== Proteome changes in human HCT-116 colon cancer cells after 24 h of the compound CB093 ==

This experiment belongs to a study of molecular glue degraders that target the splicing factor RBM39 for destruction by the DCAF15 ubiquitin ligase, which disrupts pre-mRNA splicing and halts the cell cycle at G2/M. CB093 is an additional compound tested alongside these degraders; the study summary does not describe it further. Human HCT-116 colorectal cancer cells were treated with CB093 or DMSO vehicle for 24 hours and whole-cell proteomes were compared.

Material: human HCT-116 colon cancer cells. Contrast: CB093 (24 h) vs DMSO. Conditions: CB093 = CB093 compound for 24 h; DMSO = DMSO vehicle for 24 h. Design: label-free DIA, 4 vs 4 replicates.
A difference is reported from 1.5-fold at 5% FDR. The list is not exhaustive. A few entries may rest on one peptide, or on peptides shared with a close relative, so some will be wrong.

Of 8625 proteins tested, 124 were higher and 241 lower in “CB093” than in “DMSO”.

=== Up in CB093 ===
MTURN [Q8N3F0]: 12×; EFNB2 [P52799]: 6.2×; NDEL1/NDE1 [Q9GZM8]: 4.2×; C16orf87 [Q6PH81]: 3.5×; MAFK [O60675]: 3.4×; PNISR [Q8TF01]: 3.3×; NBR1 [Q14596]: 3.3×; JTB [O76095]: 3.1×; RCAN1 [P53805]: 3.1×; CMTM3 [Q96MX0]: 3.1×; FAM184A [Q8NB25]: 3.1×; CLK4 [Q9HAZ1]: 3×; ERG28 [Q9UKR5]: 2.9×; DDHD2/SEC23IP [O94830]: 2.7×; SDHAF4 [Q5VUM1]: 2.7×; CAP2/CAP1 [P40123]: 2.7×; YIPF5 [Q969M3]: 2.6×; CLDN3 [O15551]: 2.6×; CHMP1B [Q7LBR1]: 2.6×; ZNF3 [P17036]: 2.6×; POM121B/POM121C/POM121 [A6NF01]: 2.6×; TMUB1 [Q9BVT8]: 2.5×; RAC3/RAC1 [P60763]: 2.5×; CYBA [P13498]: 2.5×.
B4GALT3 [O60512]: 2.5×; CLK1/CLK4 [P49759]: 2.5×; KCTD18 [Q6PI47]: 2.3×; SLC25A46 [Q96AG3]: 2.3×; ITPRIPL1 [Q6GPH6]: 2.3×; NDUFC2 [O95298]: 2.3×; ZNF839 [A8K0R7]: 2.2×; ZNF557 [Q8N988]: 2.2×; TMSB4X [P62328]: 2.1×; TIA1/TIAL1 [P31483]: 2.1×; MARCKS [P29966]: 2.1×; HMGA2 [P52926]: 2.1×; FAS [P25445]: 2.1×; CUEDC2 [Q9H467]: 2.1×; SCNN1A [P37088]: 2.1×; DMAC1 [Q96GE9]: 2.1×; PLP2 [Q04941]: 2.1×; NUSAP1 [Q9BXS6]: 2.1×; RPL26L1 [Q9UNX3]: 2×; ZNF24 [P17028]: 2×; RNF166 [Q96A37]: 2×; NMU [P48645]: 2×; SDC4 [P31431]: 2×; SIRPA/SIRPB1 [P78324]: 2×.
ZNF624 [Q9P2J8]: 2×; PRPF39 [Q86UA1]: 2×; MICOS13 [Q5XKP0]: 2×; LAPTM4B [Q86VI4]: 2×; C18orf21 [Q32NC0]: 2×; MRPL54 [Q6P161]: 1.9×; CWC25 [Q9NXE8]: 1.9×; MAX [P61244]: 1.9×; CLCC1 [Q96S66]: 1.9×; SLC11A2 [P49281]: 1.9×; FBXO31 [Q5XUX0]: 1.9×; COTL1 [Q14019]: 1.9×; MAP3K3/MAP3K2 [Q99759]: 1.9×; SLC41A3 [Q96GZ6]: 1.9×; FAM107B [Q9H098]: 1.8×; NUDCD2 [Q8WVJ2]: 1.8×; POU2F1 [P14859]: 1.8×; TOR1AIP2 [Q8NFQ8]: 1.8×; DNAJA4 [Q8WW22]: 1.8×; SOX13 [Q9UN79]: 1.8×; KITLG [P21583]: 1.8×; CHMP2B [Q9UQN3]: 1.7×; FSD1L [Q9BXM9]: 1.7×; CCPG1 [Q9ULG6]: 1.7×.
RPS15 [P62841]: 1.7×; PPP1R16A [Q96I34]: 1.7×; VEZT [Q9HBM0]: 1.7×; PCTP [Q9UKL6]: 1.7×; TSC22D2 [O75157]: 1.7×; FAM120C/FAM120A [Q9NX05]: 1.7×; BLOC1S5 [Q8TDH9]: 1.7×; CDCA7 [Q9BWT1]: 1.7×; TANK [Q92844]: 1.7×; CCDC12 [Q8WUD4]: 1.7×; ERO1B/ERO1A [Q86YB8]: 1.7×; THEM6 [Q8WUY1]: 1.7×; VPS13A [Q96RL7]: 1.6×; YES1/SRC [P07947]: 1.6×; CCNB2 [O95067]: 1.6×; AURKA/AURKB [O14965]: 1.6×; MRPL14 [Q6P1L8]: 1.6×; DEF8 [Q6ZN54]: 1.6×; DENND3 [A2RUS2]: 1.6×; CD46 [P15529]: 1.6×; MTRF1 [O75570]: 1.6×; ANKRD10 [Q9NXR5]: 1.6×; MMAA [Q8IVH4]: 1.6×; CERS6 [Q6ZMG9]: 1.6×.
MAP2K1 [Q02750]: 1.6×; SRSF4/SRSF5/SRSF6 [Q08170]: 1.6×; CKAP2 [Q8WWK9]: 1.6×; CRELD2 [Q6UXH1]: 1.6×; PLPP6 [Q8IY26]: 1.6×; OTUD6B [Q8N6M0]: 1.6×; PSRC1 [Q6PGN9]: 1.6×; VCF1 [Q969W3]: 1.6×; M6PR [P20645]: 1.6×; ALG6 [Q9Y672]: 1.6×; NOP10 [Q9NPE3]: 1.5×; SNAP23 [O00161]: 1.5×; SUGP2 [Q8IX01]: 1.5×; PHLPP1 [O60346]: 1.5×; RHEB [Q15382]: 1.5×; RIDA [P52758]: 1.5×; ZDHHC20 [Q5W0Z9]: 1.5×; DMPK [Q09013]: 1.5×; FTH1 [P02794]: 1.5×; NKTR [P30414]: 1.5×; HRAS [P01112]: 1.5×; TSC22D1 [Q15714]: 1.5×; ZNF385B [Q569K4]: 1.5×; VMA12 [Q8N511]: 1.5×.
CCNL2 [Q96S94]: 1.5×; PROS1 [P07225]: 1.5×; EYA3 [Q99504]: 1.5×; ATXN7L3B [Q96GX2]: 1.5×.

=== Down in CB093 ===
ZNF544 [Q6NX49]: 5.4×; SLC22A5 [O76082]: 5×; ACAP1 [Q15027]: 4.8×; KREMEN2 [Q8NCW0]: 4.3×; GRHL1 [Q9NZI5]: 4×; MKS1 [Q9NXB0]: 3.7×; IFT43 [Q96FT9]: 3.6×; ZHX1-C8orf76/C8orf76 [Q96EF9]: 3.6×; RBM39 [Q14498]: 3.5×; TUBD1 [Q9UJT1]: 3.5×; UBN1 [Q9NPG3]: 3.4×; FBXL3 [Q9UKT7]: 3.2×; PRIMPOL [Q96LW4]: 3.1×; SWSAP1 [Q6NVH7]: 3×; AGRN [O00468]: 3×; TMEM62 [Q0P6H9]: 2.9×; HERPUD1 [Q15011]: 2.9×; IFRD1 [O00458]: 2.9×; TMEM39B [Q9GZU3]: 2.8×; PPP1R35 [Q8TAP8]: 2.8×; MIGA1 [Q8NAN2]: 2.7×; PKN3 [Q6P5Z2]: 2.7×; MROH6 [A6NGR9]: 2.7×; GLT8D1 [Q68CQ7]: 2.7×; CENPI [Q92674]: 2.7×; LAMB2 [P55268]: 2.6×.
CEP192 [Q8TEP8]: 2.6×; PROSER3 [Q2NL68]: 2.5×; LRRC45 [Q96CN5]: 2.4×; ATG2A [Q2TAZ0]: 2.4×; RNF145 [Q96MT1]: 2.4×; ZXDC [Q2QGD7]: 2.3×; CBLC [Q9ULV8]: 2.3×; NRBP2 [Q9NSY0]: 2.3×; RALGAPA2 [Q2PPJ7]: 2.3×; TUBE1 [Q9UJT0]: 2.3×; FURIN [P09958]: 2.3×; ABITRAM [Q9NX38]: 2.3×; IRF9 [Q00978]: 2.3×; MTMR10 [Q9NXD2]: 2.3×; MYRF [Q9Y2G1]: 2.2×; MARF1 [Q9Y4F3]: 2.2×; STRIP2 [Q9ULQ0]: 2.2×; NGLY1 [Q96IV0]: 2.2×; TTC12 [Q9H892]: 2.2×; EPG5 [Q9HCE0]: 2.2×; PLEKHM1 [Q9Y4G2]: 2.2×; CCDC88A [Q3V6T2]: 2.2×; TBC1D30 [Q9Y2I9]: 2.1×; UBE3B [Q7Z3V4]: 2.1×; FBXL15 [Q9H469]: 2.1×; TMC6 [Q7Z403]: 2.1×.
ZNF395 [Q9H8N7]: 2.1×; INPP5J [Q15735]: 2×; PLGRKT [Q9HBL7]: 2×; TRPC4/TRPC5 [Q9UBN4]: 2×; MCL1 [Q07820]: 2×; PEX1 [O43933]: 2×; APEX2 [Q9UBZ4]: 2×; KSR1 [Q8IVT5]: 2×; DMAC2 [Q9NW81]: 2×; CUL9 [Q8IWT3]: 2×; MLXIPL [Q9NP71]: 2×; KRIT1 [O00522]: 2×; GRAMD1A [Q96CP6]: 2×; ESPL1 [Q14674]: 2×; TFCP2/UBP1 [Q12800]: 2×; CEP290 [O15078]: 2×; TEX30 [Q5JUR7]: 2×; CTC1 [Q2NKJ3]: 1.9×; CEP95 [Q96GE4]: 1.9×; STRADA [Q7RTN6]: 1.9×; MTRR [Q9UBK8]: 1.9×; POLH [Q9Y253]: 1.9×; LIAS [O43766]: 1.9×; RGPD5 [Q99666]: 1.9×; ASIC1 [P78348]: 1.9×; IFT172 [Q9UG01]: 1.9×.
TTC21B [Q7Z4L5]: 1.9×; NPRL2 [Q8WTW4]: 1.9×; FBXW5 [Q969U6]: 1.9×; CENPT [Q96BT3]: 1.9×; ASAP3 [Q8TDY4]: 1.9×; FANCA [O15360]: 1.9×; ALKBH3 [Q96Q83]: 1.8×; TRPT1 [Q86TN4]: 1.8×; NES [P48681]: 1.8×; RBM5 [P52756]: 1.8×; KNL1 [Q8NG31]: 1.8×; EPAS1 [Q99814]: 1.8×; KMT2B [Q9UMN6]: 1.8×; MITD1 [Q8WV92]: 1.8×; BTBD9 [Q96Q07]: 1.8×; RECQL5 [O94762]: 1.8×; DONSON [Q9NYP3]: 1.8×; DGKQ [P52824]: 1.8×; PALM3 [A6NDB9]: 1.8×; DGCR2 [P98153]: 1.8×; GBA2 [Q9HCG7]: 1.8×; COMTD1 [Q86VU5]: 1.8×; FBXL6 [Q8N531]: 1.8×; RHOD [O00212]: 1.8×; DSN1 [Q9H410]: 1.8×; AASS [Q9UDR5]: 1.8×.
G2E3 [Q7L622]: 1.8×; ZSWIM8 [A7E2V4]: 1.8×; PREPL [Q4J6C6]: 1.8×; WDFY3 [Q8IZQ1]: 1.8×; MTM1 [Q13496]: 1.8×; RASAL1 [O95294]: 1.8×; HERC3 [Q15034]: 1.8×; ANKRD52 [Q8NB46]: 1.7×; AGTPBP1 [Q9UPW5]: 1.7×; FANCG [O15287]: 1.7×; IQGAP3 [Q86VI3]: 1.7×; SARDH [Q9UL12]: 1.7×; ARNT [P27540]: 1.7×; KIF20B [Q96Q89]: 1.7×; EPHB3/EPHB4 [P54753]: 1.7×; PLCD1 [P51178]: 1.7×; MFGE8 [Q08431]: 1.7×; COQ4 [Q9Y3A0]: 1.7×; BTRC [Q9Y297]: 1.7×; SENP5 [Q96HI0]: 1.7×; FAM117A [Q9C073]: 1.7×; C14orf119 [Q9NWQ9]: 1.7×; PERP [Q96FX8]: 1.7×; M1AP [Q8TC57]: 1.7×; MTHFSD [Q2M296]: 1.7×; CEP78 [Q5JTW2]: 1.7×.
GRB7 [Q14451]: 1.7×; CENPU [Q71F23]: 1.7×; GPSM1 [Q86YR5]: 1.7×; PRPF40B [Q6NWY9]: 1.7×; PEX19 [P40855]: 1.7×; TMEM63A [O94886]: 1.7×; FAAP20 [Q6NZ36]: 1.7×; RTTN [Q86VV8]: 1.7×; ZNF276 [Q8N554]: 1.7×; CENPK [Q9BS16]: 1.7×; KATNIP [O60303]: 1.7×; FAR2 [Q96K12]: 1.7×; EZH2 [Q15910]: 1.7×; TMEM67 [Q5HYA8]: 1.7×; STAT2 [P52630]: 1.7×; MTHFR [P42898]: 1.7×; RRP8 [O43159]: 1.7×; ASPM [Q8IZT6]: 1.7×; POLI [Q9UNA4]: 1.7×; ANO8 [Q9HCE9]: 1.6×; TMLHE [Q9NVH6]: 1.6×; GRTP1 [Q5TC63]: 1.6×; GALT [P07902]: 1.6×; PEX26 [Q7Z412]: 1.6×; MFN1 [Q8IWA4]: 1.6×; SETD6 [Q8TBK2]: 1.6×.
PPIP5K1 [Q6PFW1]: 1.6×; NADK [O95544]: 1.6×; SYTL1 [Q8IYJ3]: 1.6×; MTG1 [Q9BT17]: 1.6×; TMCO4 [Q5TGY1]: 1.6×; CIP2A [Q8TCG1]: 1.6×; PARVB/PARVA [Q9HBI1]: 1.6×; XYLB [O75191]: 1.6×; WDR35 [Q9P2L0]: 1.6×; MAP3K5 [Q99683]: 1.6×; LETMD1 [Q6P1Q0]: 1.6×; LARGE2 [Q8N3Y3]: 1.6×; LTO1 [Q8WV07]: 1.6×; GPCPD1 [Q9NPB8]: 1.6×; TRDMT1 [O14717]: 1.6×; ATG14 [Q6ZNE5]: 1.6×; TRMT61B [Q9BVS5]: 1.6×; RPAP2 [Q8IXW5]: 1.6×; ZFC3H1 [O60293]: 1.6×; DMXL1 [Q9Y485]: 1.6×; AGAP2 [Q99490]: 1.6×; IFT140 [Q96RY7]: 1.6×; TREX1 [Q9NSU2]: 1.6×; ITM2C [Q9NQX7]: 1.6×; APBA3 [O96018]: 1.6×; PRR14L [Q5THK1]: 1.6×.
NDFIP1 [Q9BT67]: 1.6×; HACL1 [Q9UJ83]: 1.6×; TBC1D22B [Q9NU19]: 1.6×; MYORG [Q6NSJ0]: 1.6×; TBC1D14 [Q9P2M4]: 1.6×; RPS6KB2 [Q9UBS0]: 1.6×; RUFY2 [Q8WXA3]: 1.6×; FAM120B [Q96EK7]: 1.6×; TMEM131L [A2VDJ0]: 1.6×; LZTR1 [Q8N653]: 1.6×; BCAM [P50895]: 1.6×; TXNDC11 [Q6PKC3]: 1.6×; RECQL4 [O94761]: 1.6×; ITPKC [Q96DU7]: 1.5×; SPAG1 [Q07617]: 1.5×; SIGIRR [Q6IA17]: 1.5×; DUSP11 [O75319]: 1.5×; WDSUB1 [Q8N9V3]: 1.5×; AMACR [Q9UHK6]: 1.5×; TJP3 [O95049]: 1.5×; MMS22L [Q6ZRQ5]: 1.5×; WDR59 [Q6PJI9]: 1.5×; TDRD7 [Q8NHU6]: 1.5×; PRXL2C [Q7RTV5]: 1.5×; RTEL1 [Q9NZ71]: 1.5×; DMXL2 [Q8TDJ6]: 1.5×.
TMEM102 [Q8N9M5]: 1.5×; TMEM181 [Q9P2C4]: 1.5×; TASOR [Q9UK61]: 1.5×; LZTS2 [Q9BRK4]: 1.5×; KLHL22 [Q53GT1]: 1.5×; TAF1C [Q15572]: 1.5×; POLA1 [P09884]: 1.5×; CHD6 [Q8TD26]: 1.5×; CDC25C [P30307]: 1.5×; HIF1AN [Q9NWT6]: 1.5×; P3H4 [Q92791]: 1.5×; SNX13 [Q9Y5W8]: 1.5×; PNPLA2 [Q96AD5]: 1.5×; HOOK2 [Q96ED9]: 1.5×; NPRL3 [Q12980]: 1.5×; FZD6 [O60353]: 1.5×; NBEAL2 [Q6ZNJ1]: 1.5×; DEPDC5 [O75140]: 1.5×; SIK3 [Q9Y2K2]: 1.5×; ABCB6 [Q9NP58]: 1.5×.

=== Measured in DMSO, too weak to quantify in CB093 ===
TULP3 [O75386]: 4/4 replicates; WASH3P/WASH2P [C4AMC7]: 4/4 replicates; ELL3 [Q9HB65]: 4/4 replicates; SGSM3 [Q96HU1]: 4/4 replicates; GLI4 [P10075]: 4/4 replicates; IRF7 [Q92985]: 4/4 replicates; ADIPOR2 [Q86V24]: 4/4 replicates; UNC5B [Q8IZJ1]: 4/4 replicates; CBY1 [Q9Y3M2]: 4/4 replicates; CPEB2/CPEB3 [Q7Z5Q1]: 4/4 replicates; ADAM22 [Q9P0K1]: 4/4 replicates; HEXD [Q8WVB3]: 4/4 replicates.
AMH [P03971]: 4/4 replicates.

RBM39 falls about 3.5-fold, which suggests that CB093 also acts as an RBM39 degrader. CEP192 is lower as well, and so are several proteins of cilia and centrioles, including MKS1, IFT43, TTC21B and TUBD1. The kinases CLK1 and CLK4 rise. Some of the decreases may reflect mis-splicing that removes the measured peptides rather than loss of the whole protein.